# Arabidopsis thaliana DEK%2C chromatin associated protein (At1g64490)

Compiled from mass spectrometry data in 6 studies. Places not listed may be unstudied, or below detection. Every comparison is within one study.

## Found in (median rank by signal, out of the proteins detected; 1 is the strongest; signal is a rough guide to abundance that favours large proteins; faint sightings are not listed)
• whole plant; rank 3900 of 8400 (2 studies, 1400 to 6400)
• seedling; rank 3400 of 6100 (1 study)
• root; rank 4900 of 7800 (2 studies, 4700 to 5100)

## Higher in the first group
• ciaf1-1 mutant vs wild type Col-0, in leaves of mature rosette of Arabidopsis thaliana: 1.3× (n=2)
• nitrogen starvation vs control with nitrogen, in atg7 knockout, in Arabidopsis thaliana plants: 1.5× (n=4)